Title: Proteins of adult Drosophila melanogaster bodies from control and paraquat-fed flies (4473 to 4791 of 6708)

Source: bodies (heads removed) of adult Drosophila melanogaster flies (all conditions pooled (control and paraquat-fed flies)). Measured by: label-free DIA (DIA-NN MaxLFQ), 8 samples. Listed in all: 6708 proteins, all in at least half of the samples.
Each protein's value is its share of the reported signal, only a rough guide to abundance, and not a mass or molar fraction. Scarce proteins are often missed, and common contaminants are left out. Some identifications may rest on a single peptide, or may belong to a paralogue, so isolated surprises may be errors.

- Kank, isoform D (Kank) | 10 ppm
- Uncharacterized protein, isoform B (CT41336) | 10 ppm
- IP06563p (Dmel\CG13856) | 10 ppm
- Phosphoserine phosphatase (aay) | 10 ppm
- Uncharacterized protein, isoform A (anon-WO0140519.45) | 10 ppm
- GH01206p (OtopLb) | 10 ppm
- Interleukin enhancer-binding factor 2 homolog (CG5641) | 10 ppm
- RE09008p (tartan/capricious-like) | 10 ppm
- Alkaline phosphatase (Alp12) | 10 ppm
- Homeobox protein extradenticle (exd) | 10 ppm
- Uncharacterized protein (Dmel\CG2871) | 10 ppm
- GEO02601p1 (EG:63B12.11) | 10 ppm
- Inositol-polyphosphate 5-phosphatase (5PtaseI) | 10 ppm
- LD21662p (anon-WO0172774.118) | 10 ppm
- RE33762p (Dmel\CG10086) | 10 ppm
- LP06937p (Dmel\CG7702) | 10 ppm
- RH52220p (Dmel\CG6299) | 10 ppm
- Protein draper (drpr) | 10 ppm
- ATP-dependent RNA helicase vasa (vas) | 10 ppm
- MIP14002p (Dmel\CG32655) | 9.9 ppm
- RE68558p (CT7856) | 9.9 ppm
- LD07878p (Dmel\CG6928) | 9.9 ppm
- Syntaxin 8 (Syx8) | 9.9 ppm
- Uncharacterized protein, isoform B (NEST:bs23f04) | 9.9 ppm
- GEO11055p1 (Dmel\CG34298) | 9.9 ppm
- Maltase A4 (Mal-A4) | 9.9 ppm
- Peptidase S1 domain-containing protein (Dmel\CG4653) | 9.9 ppm
- Replication factor C 38kD subunit, isoform A (RfC38) | 9.9 ppm
- LD06557p (mip40) | 9.9 ppm
- Non-specific serine/threonine protein kinase (Pak3) | 9.9 ppm
- Chitin-binding type-2 domain-containing protein (Dmel\CG34220) | 9.9 ppm
- RE19263p (Dmel\CG11396) | 9.9 ppm
- Protein yippee (Ype) | 9.8 ppm
- Protein kintoun (Nop17l) | 9.8 ppm
- Probable N-acetyltransferase san (san) | 9.8 ppm
- Acyl-CoA-binding domain-containing protein 6 (anox) | 9.8 ppm
- Acyl-CoA synthetase X1 R (Acsx1R) | 9.8 ppm
- GH04692p (CG13013) | 9.8 ppm
- LD28380p (anon-WO0140519.52) | 9.8 ppm
- Nucleolar complex protein 3 (Noc3) | 9.8 ppm
- LD45758p (MICAL-like) | 9.8 ppm
- Probable phenylalanine--tRNA ligase, mitochondrial (PheRS-m) | 9.8 ppm
- E3 ubiquitin-protein ligase Godzilla (gzl) | 9.8 ppm
- Ribosome biogenesis regulatory protein (BcDNA:LD24586) | 9.8 ppm
- Small VCP interacting protein, isoform A (BcDNA:RE03722) | 9.8 ppm
- FI07225p (Ski6) | 9.7 ppm
- FI19927p1 (CG8907-RB) | 9.7 ppm
- S-adenosylmethionine mitochondrial carrier protein homolog (CG4743) | 9.7 ppm
- Molybdenum cofactor sulfurase (mal) | 9.7 ppm
- Protein LST8 homolog (Lst8) | 9.7 ppm
- Bestrophin 1, isoform C (Best1) | 9.7 ppm
- Protein KRTCAP2 homolog (CG31460) | 9.7 ppm
- RNA polymerase II subunit A C-terminal domain phosphatase (Fcp1) | 9.7 ppm
- Organic solute transporter alpha-like protein (CG6836) | 9.7 ppm
- Conserved oligomeric Golgi complex subunit 6 (Cog6) | 9.7 ppm
- Acyltransferase (Dmel\CG1946) | 9.7 ppm
- Guanine nucleotide-binding protein-like 1 (Ns4) | 9.7 ppm
- Guided entry of tail-anchored proteins factor 1 (Dmel\CG32022) | 9.7 ppm
- CLIP domain-containing serine protease (Dmel\CG3505) | 9.7 ppm
- Cdc42-interacting protein 4, isoform B (Cip4) | 9.7 ppm
- Putative SERF-like protein (CG17931) | 9.7 ppm
- Uncharacterized protein, isoform A (Dmel\CG9304) | 9.7 ppm
- Fibp, isoform K (Fibp) | 9.7 ppm
- LD29223p (par-6) | 9.7 ppm
- Equilibrative nucleoside transporter 1, isoform A (Ent1) | 9.6 ppm
- Alpha-mannosidase 2 (alpha-Man-IIa) | 9.6 ppm
- Uncharacterized protein, isoform A (Dmel\CG7646) | 9.6 ppm
- Bifocal, isoform F (bif) | 9.6 ppm
- Uncharacterized protein, isoform B (CG11976) | 9.6 ppm
- cathepsin L (CtsL3) | 9.6 ppm
- Probable histone-arginine methyltransferase CARMER (Art4) | 9.6 ppm
- Heterochromatin protein 5, isoform B (HP5) | 9.6 ppm
- GEO10306p1 (NEST:bs26d12) | 9.6 ppm
- Ribokinase (Dmel\CG17010) | 9.6 ppm
- Found in neurons, isoform A (fne) | 9.6 ppm
- Conserved oligomeric Golgi complex subunit 8 (Cog8) | 9.6 ppm
- Large subunit GTPase 1 homolog (Ns3) | 9.5 ppm
- Mucin related 82C (Mur82C) | 9.5 ppm
- GPI ethanolamine phosphate transferase 3 (PIG-O) | 9.5 ppm
- Cln7, isoform A (Cln7) | 9.5 ppm
- DUF753 domain-containing protein (BP1015) | 9.5 ppm
- AT02057p (Sgip1) | 9.5 ppm
- Septin (Septin4) | 9.5 ppm
- Ccp84Ae (Ccp84Ae) | 9.5 ppm
- RNA polymerase I subunit F (Polr1F) | 9.5 ppm
- Ras-related protein Rab-21 (Rab21) | 9.5 ppm
- Ankyrin repeat domain-containing protein 49 (Ankrd49) | 9.5 ppm
- Putative inorganic phosphate cotransporter (MFS12) | 9.5 ppm
- LD28817p (Dmel\CG6962) | 9.5 ppm
- GH19047p (bez) | 9.5 ppm
- IP09348p (Dmel\CG13144) | 9.5 ppm
- Cytochrome c oxidase assembly protein COX11, mitochondrial (Cox11) | 9.5 ppm
- U4/U6.U5 small nuclear ribonucleoprotein 27 kDa protein (ytr) | 9.5 ppm
- GEO10828p1 (Dmel\CG31697) | 9.4 ppm
- Dodecenoyl-CoA delta-isomerase (Dci) | 9.4 ppm
- Probable ATP-dependent RNA helicase pitchoune (pit) | 9.4 ppm
- LD21545p (cg12129) | 9.4 ppm
- UPF0729 protein CG18508 (CG18508) | 9.4 ppm
- Nucleoporin Nup188 (Nup188) | 9.4 ppm
- GH07575p (Dmel\CG10912) | 9.4 ppm
- Pre-mRNA-splicing factor CWC22 homolog (ncm) | 9.4 ppm
- Huntingtin interacting protein 1 (Hip1) | 9.4 ppm
- Mitochondrial inner membrane protease subunit (anon-EST:Posey267) | 9.4 ppm
- Protein FAM91A1 (Dmel\CG7600) | 9.4 ppm
- Folylpolyglutamate synthase (Fpgs) | 9.4 ppm
- Zyx102 protein (Zyx) | 9.4 ppm
- LD42868p (Dmel\CG4041) | 9.4 ppm
- Putative epidermal cell surface receptor (sas) | 9.4 ppm
- AT06841p1 (Dmel\CG11327) | 9.4 ppm
- Cuticular protein 30F (Cpr30F) | 9.4 ppm
- P3 protein (Dmel\CG9903) | 9.3 ppm
- LD06392p (r2d2) | 9.3 ppm
- RE23670p (Dmel\CG10914) | 9.3 ppm
- LD36945p (Dmel\CG16812) | 9.3 ppm
- FI12857p (CG34141-RA) | 9.3 ppm
- GH07691p (Dmel\CG31546) | 9.3 ppm
- Mitochondrial uncoupling protein 4C (Ucp4C) | 9.3 ppm
- ATP synthase F1 subunit epsilon (BcDNA:RE33866) | 9.3 ppm
- GH05617p (Dmel\CG5783) | 9.3 ppm
- Protein tudor (tud) | 9.3 ppm
- LD11139p (Dmel\CG11069) | 9.3 ppm
- Actin-histidine N-methyltransferase (Setd3) | 9.3 ppm
- Gamma-glutamylcyclotransferase (Dmel\CG2540) | 9.3 ppm
- Molybdopterin synthase catalytic subunit (Mocs2B) | 9.3 ppm
- Cricklet (clt) | 9.3 ppm
- Protein retinal degeneration B (rdgB) | 9.3 ppm
- RNA-binding protein 9, isoform J (Rbp9) | 9.3 ppm
- Serine/threonine-protein kinase RIO3 (Dmel\CG3008) | 9.3 ppm
- O-glucosyltransferase rumi (rumi) | 9.2 ppm
- GH19262p (SP55) | 9.2 ppm
- RH22148p (Dmel\CG12025) | 9.2 ppm
- Obelus (obe) | 9.2 ppm
- Lysosome-associated membrane glycoprotein 2-like luminal domain-containing protein (Dmel\CG32225) | 9.2 ppm
- GH21622p (Dmel\CG6652) | 9.2 ppm
- Probable cytochrome P450 4aa1 (Cyp4aa1) | 9.2 ppm
- Proteasome subunit beta (Prosbeta5R1) | 9.2 ppm
- FI24305p1 (Dmel\CG2641) | 9.2 ppm
- Anoctamin (Axs) | 9.1 ppm
- Probable Rho GTPase-activating protein CG5521 (CG5521) | 9.1 ppm
- LD18447p (mRF1) | 9.1 ppm
- Hpr1 (Hpr1) | 9.1 ppm
- Eukaryotic translation initiation factor 3 subunit D-2 (eIF3d2) | 9.1 ppm
- ADP-ribosylarginine hydrolase CG2909 (CG2909) | 9.1 ppm
- Receptor expression-enhancing protein (Dmel\CG5539) | 9.1 ppm
- LD14127p (Polr1E) | 9.1 ppm
- Inhibitor of nuclear factor kappa-B kinase subunit beta (IKKbeta) | 9.1 ppm
- Integrator complex subunit 3 (IntS3) | 9.1 ppm
- Segment polarity protein dishevelled (dsh) | 9.1 ppm
- AP-3 complex subunit beta (rb) | 9.1 ppm
- Conserved oligomeric Golgi complex subunit 4 (Cog4) | 9.1 ppm
- Zinc finger matrin-type protein CG9776 (CG9776) | 9.1 ppm
- Rab3 GTPase-activating protein non-catalytic subunit (Rab3-GAP) | 9.1 ppm
- Ubiquitin-like modifier-activating enzyme ATG7 (Atg7) | 9.1 ppm
- FI11941p (Dmel\CG12945) | 9.1 ppm
- Serine/threonine-protein phosphatase 4 regulatory subunit 3 (flfl) | 9.1 ppm
- IP08350p (Dmel\CG18132) | 9.1 ppm
- FI01414p (Mtr3) | 9.1 ppm
- Midasin (Dmel\CG13185) | 9.1 ppm
- E3 ubiquitin-protein ligase CBL (Cbl) | 9.1 ppm
- RE38102p (Dmel\CG12974) | 9.1 ppm
- Zinc finger TRAF-type-containing protein 1 homolog (CG32486) | 9 ppm
- C3H1-type domain-containing protein (Dmel\CG18787) | 9 ppm
- Phosphoinositide 5-phosphatase (Ocrl) | 9 ppm
- FI03455p (CG2396) | 9 ppm
- Probable G-protein coupled receptor Mth-like 3 (mthl3) | 9 ppm
- GH27756p (Dmel\CG4955) | 9 ppm
- Protein spartin (spartin) | 9 ppm
- LP09696p (Tango9) | 9 ppm
- RE35124p (BEST:HL05962) | 9 ppm
- FI09204p (BcDNA:RH70154) | 9 ppm
- Mitochondrial import inner membrane translocase subunit TIM50-B (ttm2) | 9 ppm
- Uncharacterized protein, isoform A (Dmel\CG17271) | 9 ppm
- La ribonucleoprotein domain family member 7 (Larp7) | 9 ppm
- Uncharacterized protein, isoform D (CG14308) | 9 ppm
- RE73736p (spoon) | 9 ppm
- Uncharacterized protein, isoform B (Dmel\CG9029) | 9 ppm
- TPR_REGION domain-containing protein (dctr9) | 9 ppm
- Protein CASC3 (btz) | 9 ppm
- Probable sodium/potassium/calcium exchanger CG1090 (CG1090) | 9 ppm
- AT17667p (Dmel\CG15177) | 9 ppm
- Pseudouridylate synthase 7 homolog (Pus7) | 9 ppm
- Rho GTPase activating protein at 15B, isoform C (RhoGAP15B) | 9 ppm
- Glutathione transferase (CG5579) | 9 ppm
- RRM domain-containing protein (Dmel\CG3808) | 9 ppm
- Solute carrier family 35 member E1 homolog (CG14621) | 9 ppm
- FI08143p (BcDNA:AT26093) | 8.9 ppm
- Uncharacterized protein, isoform C (CG11625) | 8.9 ppm
- Seryl-tRNA synthetase (SerRS-m) | 8.9 ppm
- CG6130 protein (h-cup) | 8.9 ppm
- AT01712p (Dmel\CG11125) | 8.9 ppm
- Uncharacterized protein, isoform A (Dmel\CG12159) | 8.9 ppm
- Vacuolar ATPase assembly protein VMA22 (Dmel\CG14671) | 8.9 ppm
- GRAM domain containing 1B, isoform E (GramD1B) | 8.9 ppm
- FAD synthase (Flad1) | 8.9 ppm
- Aminoacyl-tRNA hydrolase (Dmel\CG17327) | 8.9 ppm
- RING-type E3 ubiquitin transferase (Kpc1) | 8.9 ppm
- GH11223p (Dmel\CG33120) | 8.9 ppm
- THO complex subunit 2 (tho2) | 8.9 ppm
- Ubiquitin carboxyl-terminal hydrolase 39 (Usp39) | 8.9 ppm
- RE42193p (Dmel\CG1172) | 8.9 ppm
- MEP-1, isoform A (MEP-1) | 8.9 ppm
- Putative lipoyltransferase 2, mitochondrial (Lipt2) | 8.9 ppm
- Uncharacterized protein, isoform D (lincRNA.337) | 8.9 ppm
- AT02387p (NEST:bs35c08) | 8.9 ppm
- Dolichol-phosphate mannosyltransferase subunit 3 (Dpm3) | 8.8 ppm
- Guanylate cyclase (Gycbeta100B) | 8.8 ppm
- BcDNA.GH02976 (obst-B) | 8.8 ppm
- Dynein regulatory complex subunit 4 (Gas8) | 8.8 ppm
- Serine/threonine-protein kinase 11-interacting protein (mdcds_8484) | 8.8 ppm
- GH07782p (Dmel\CG9747) | 8.8 ppm
- Phosphatidate cytidylyltransferase, mitochondrial (CG33331) | 8.8 ppm
- Holocarboxylase synthetase, isoform C (Hcs) | 8.8 ppm
- I[[h]] channel, isoform E (Ih) | 8.8 ppm
- G protein-coupled receptor kinase 2 (Gprk2) | 8.8 ppm
- Decapping protein 1, isoform A (DCP1) | 8.8 ppm
- RNA helicase (Mtr4) | 8.8 ppm
- Mothers against decapentaplegic homolog (Smox) | 8.8 ppm
- Zinc finger protein 593 homolog (CG3224) | 8.8 ppm
- Villin-like protein quail (qua) | 8.8 ppm
- FI08034p (Dmel\CG3199) | 8.8 ppm
- Mitochondrial ribonuclease P catalytic subunit (mldr) | 8.8 ppm
- Lethal (3) 72Dn, isoform B (l(3)72Dn) | 8.8 ppm
- Calcium-activated potassium channel slowpoke (slo) | 8.8 ppm
- Protein crumbs (crb) | 8.8 ppm
- E3 ubiquitin-protein ligase (Dmel\CG2681) | 8.8 ppm
- ADP-ribosylarginine hydrolase CG3568 (CG3568) | 8.8 ppm
- Elongation of very long chain fatty acids protein (Dmel\CG5326) | 8.8 ppm
- Glutaminyl-peptide cyclotransferase (isoQC) | 8.7 ppm
- GEO08380p1 (RPA3) | 8.7 ppm
- LYR motif-containing protein 2 (CG13191) | 8.7 ppm
- Disco-interacting protein 2 (DIP2) | 8.7 ppm
- Curly Su (cysu) | 8.7 ppm
- GEO10196p1 (Dmel\CG17776) | 8.7 ppm
- AT10852p (Dmel\CG14448) | 8.7 ppm
- Cell division cycle 5, isoform A (Cdc5) | 8.7 ppm
- AT07420p (Dmel\CG14480) | 8.7 ppm
- Ras-related protein Rab-43 (Rab19) | 8.7 ppm
- m7GpppX diphosphatase (Dmel\CG2091) | 8.7 ppm
- Protein-tyrosine-phosphatase (cdc14) | 8.7 ppm
- P-type Cu(+) transporter (ATP7) | 8.7 ppm
- GH10162p (Sou) | 8.7 ppm
- Alkaline phosphatase (Alp10) | 8.7 ppm
- RH15675p (Dmel\CG16713) | 8.7 ppm
- Tubulin gamma-1 chain (gammaTub23C) | 8.7 ppm
- Rad, Gem/Kir family member 3, isoform E (Rgk3) | 8.7 ppm
- Serine/threonine-protein kinase CG17528 (CG17528) | 8.6 ppm
- Phosphoglycerate mutase (Dmel\CG7059) | 8.6 ppm
- GEO11311p1 (Dmel\CG34215) | 8.6 ppm
- Transporter (GlyT) | 8.6 ppm
- RE54080p (ZnT35C) | 8.6 ppm
- RE36666p (Dmel\CG1092) | 8.6 ppm
- Cuticular protein 56F (Cpr56F) | 8.6 ppm
- LD35087p (Acbp8) | 8.6 ppm
- AT02555p (Dmel\CG2336) | 8.6 ppm
- Lysophosphatidylcholine acyltransferase (LPCAT) | 8.6 ppm
- Uncharacterized protein, isoform B (Dmel\CG8008) | 8.6 ppm
- ABC transporter domain-containing protein (Dmel\CG1801) | 8.6 ppm
- UPF0585 protein CG18661 (CG18661) | 8.6 ppm
- Uncharacterized protein, isoform A (Dmel\CG11663) | 8.6 ppm
- Cleavage and polyadenylation specificity factor subunit 1 (Cpsf160) | 8.6 ppm
- V-type proton ATPase subunit a (Vha100-4) | 8.6 ppm
- FI21914p1 (Dmel\CG11634) | 8.5 ppm
- Nuclear pore complex protein Nup93-1 (Nup93-1) | 8.5 ppm
- GH04558p (pio) | 8.5 ppm
- IP04672p (CG13513) | 8.5 ppm
- HDC14388 (Dmel\CG34284) | 8.5 ppm
- RE20049p (Dmel\CG6337) | 8.5 ppm
- Protein ecdysoneless (ecd) | 8.5 ppm
- Glycerol-3-phosphate dehydrogenase (Gpo2) | 8.5 ppm
- IP10558p (Dmel\CG13501) | 8.5 ppm
- LD12265p (Snx21) | 8.5 ppm
- RE27477p (Dmel\CG13295) | 8.5 ppm
- Glutathione S transferase E2 (GstE2) | 8.5 ppm
- LD23155p (Rbpn-5) | 8.5 ppm
- Gamma-glutamylcyclotransferase (Dmel\CG4306) | 8.5 ppm
- Carbonic anhydrase (CAH5) | 8.5 ppm
- Coiled-coil domain-containing protein 43 (Dmel\CG9586) | 8.5 ppm
- FI19905p1 (CG6110) | 8.5 ppm
- Rab11 interacting protein, isoform A (Rip11) | 8.5 ppm
- NuA4 complex subunit EAF3 homolog (MRG15) | 8.5 ppm
- Transmembrane protein 43 homolog (Tmem43) | 8.5 ppm
- Coiled-coil domain-containing protein 72 homolog (Dmel\CG16824) | 8.5 ppm
- Uncharacterized protein, isoform B (Dmel\CG43394) | 8.5 ppm
- Exocyst complex component 2 (Sec5) | 8.5 ppm
- Putative ATP-dependent RNA helicase DHX57 (Dmel\CG1582) | 8.5 ppm
- Uncharacterized protein, isoform C (Dmel\CG31157) | 8.5 ppm
- Arginyl-tRNA synthetase (ArgRS-m) | 8.5 ppm
- GPI ethanolamine phosphate transferase 1 (Dmel\CG13978) | 8.5 ppm
- FI05338p (Dmel\CG33116) | 8.4 ppm
- EG:132E8.1 protein (ssx) | 8.4 ppm
- Protein groucho (gro) | 8.4 ppm
- Small nuclear ribonucleoprotein F (SmF) | 8.4 ppm
- Protein rogdi (rogdi) | 8.4 ppm
- Protein furry (fry) | 8.4 ppm
- Glia maturation factor (GMF) | 8.4 ppm
- Splicing factor 3A subunit 1 (Sf3a1) | 8.4 ppm
- Protein lin-54 homolog (mip120) | 8.4 ppm
- Pre-mRNA-processing factor 31 (Prp31) | 8.4 ppm
- Uncharacterized protein, isoform B (BcDNA:GH27361) | 8.4 ppm
- Maternal protein pumilio (pum) | 8.4 ppm
- DNA-directed RNA polymerase I subunit RPA2 (Polr1B) | 8.4 ppm
- Rho-type guanine nucleotide exchange factor, isoform F (RtGEF) | 8.4 ppm
- Uncharacterized protein, isoform B (Dmel\CG7300) | 8.4 ppm
- LD37206p (Dmel\CG6144) | 8.4 ppm
- RH09039p (Dmel\CG14591) | 8.4 ppm
- Cytokine receptor (dome) | 8.4 ppm
- General odorant-binding protein 57c (Obp57c) | 8.3 ppm
- Solute carrier family 66 member 2 (BcDNA:SD10385) | 8.3 ppm
- Conserved oligomeric Golgi complex subunit 5 (fws) | 8.3 ppm
- EG:103B4.3 protein (Mct1) | 8.3 ppm
- FXNA-like protease (Dmel\CG10062) | 8.3 ppm
- GEO10720p1 (Dmel\CG32023) | 8.3 ppm
- Neprilysin 7 (Nep7) | 8.3 ppm
- RT08037p2 (CG42822-RA) | 8.3 ppm
- Uncharacterized protein, isoform A (Dmel\CG1344) | 8.3 ppm
- GH01508p (Jon65Aiii) | 8.3 ppm
- Protein interacting with Ttk69 and Sin3A, isoform D (Pits) | 8.3 ppm
- Putative inorganic phosphate cotransporter (Dmel\CG7881) | 8.3 ppm
- Small integral membrane protein 8 (Dmel\CG32448) | 8.3 ppm